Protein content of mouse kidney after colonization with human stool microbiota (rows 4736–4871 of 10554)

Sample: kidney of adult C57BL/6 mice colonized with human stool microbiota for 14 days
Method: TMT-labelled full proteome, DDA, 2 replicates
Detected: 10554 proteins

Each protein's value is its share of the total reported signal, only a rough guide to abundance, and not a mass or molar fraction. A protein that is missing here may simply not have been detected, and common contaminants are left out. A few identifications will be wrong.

Fuca1: 18 ppm; Myd88: 18 ppm; Adpgk: 18 ppm; Gprc5b: 18 ppm; Cacnb4: 18 ppm; F8a1: 18 ppm; Dennd6a: 18 ppm; Rgs7: 18 ppm; Golga7: 18 ppm; Dnajc25: 18 ppm; Eif2ak2: 18 ppm; Mrps17: 18 ppm; Adcy6: 18 ppm; Tsc22d2: 18 ppm; Bola2: 18 ppm; Rnf31: 18 ppm; Cdc40: 18 ppm; Ddx24: 18 ppm; Sult1b1: 18 ppm; Mpi: 18 ppm; Zw10: 18 ppm; Gpcpd1: 18 ppm; Lims2: 18 ppm; Ptp4a1: 18 ppm; Grb7: 18 ppm; Txndc9: 18 ppm; Rbck1: 18 ppm; Akt3: 18 ppm; Lrch1: 18 ppm.
Ptprn2: 18 ppm; Arhgef17: 18 ppm; Abi2: 18 ppm; Lpgat1: 18 ppm; Luc7l: 18 ppm; Arl8a: 18 ppm; Rxra: 18 ppm; Commd3: 18 ppm; Inpp5d: 18 ppm; Ptprm: 18 ppm; Qrich1: 18 ppm; Dhx32: 18 ppm; Dgkd: 18 ppm; Gpat4: 18 ppm; Papola: 18 ppm; Necap2: 18 ppm; Heph: 18 ppm; Rnmt: 18 ppm; Tapt1: 18 ppm; Pde1c: 18 ppm; UPF0688 protein C1orf174 homolog (Q80WR5): 18 ppm; Ybx3: 18 ppm; Wdr35: 18 ppm; Polr3d: 18 ppm; Slco2a1: 18 ppm; Ccdc86: 18 ppm; Ppp2r1b: 18 ppm; Lsm8: 18 ppm; Tubgcp2: 18 ppm.
Mrto4: 18 ppm; Cdk6: 17 ppm; Eno3: 17 ppm; Srbd1: 17 ppm; Zc3h13: 17 ppm; Ggact: 17 ppm; Vps37a: 17 ppm; Cnnm4: 17 ppm; Hnrnph2: 17 ppm; Cdk12: 17 ppm; Abcb6: 17 ppm; Dynll1: 17 ppm; Msh6: 17 ppm; Scel: 17 ppm; Pak4: 17 ppm; Rrp9: 17 ppm; Epn2: 17 ppm; Itpka: 17 ppm; Gfus: 17 ppm; Ptpn2: 17 ppm; Xab2: 17 ppm; Tpcn1: 17 ppm; Nphs2: 17 ppm; Amot: 17 ppm; Snx8: 17 ppm; Grm2: 17 ppm; Fmn2: 17 ppm; Nelfa: 17 ppm; Ndst1: 17 ppm.
Ckm: 17 ppm; Eogt: 17 ppm; Taf6: 17 ppm; Ube2j1: 17 ppm; Slc31a1: 17 ppm; Gga2: 17 ppm; Sh2b1: 17 ppm; Dock6: 17 ppm; Gsdmd: 17 ppm; Rwdd1: 17 ppm; Cxadr: 17 ppm; Mtmr9: 17 ppm; Edem3: 17 ppm; Ghdc: 17 ppm; Osbpl2: 17 ppm; Spen: 17 ppm; Lmf1: 17 ppm; Protein C19orf12 homolog (Q8WUR0): 17 ppm; R3hdm2: 17 ppm; Mrpl40: 17 ppm; Wipi2: 17 ppm; Ica1: 17 ppm; Nt5dc3: 17 ppm; Rab11fip4: 17 ppm; Casp3: 17 ppm; Prom1: 17 ppm; Hlcs: 17 ppm; Cers6: 17 ppm; Gtf2b: 17 ppm.
Saa4: 17 ppm; Mapk12: 17 ppm; Fyttd1: 17 ppm; Trappc1: 17 ppm; Tle3: 17 ppm; Akr1c18: 17 ppm; Evl: 17 ppm; Tmem9b: 17 ppm; Prkag2: 17 ppm; Ddx47: 17 ppm; Nt5dc1: 17 ppm; Cntnap4: 17 ppm; Ppp1r37: 17 ppm; Itgb8: 17 ppm; Abcc6: 17 ppm; Pcif1: 17 ppm; Sh3bp2: 17 ppm; Micu3: 17 ppm; Tmem19: 17 ppm; Ppp1r8: 17 ppm.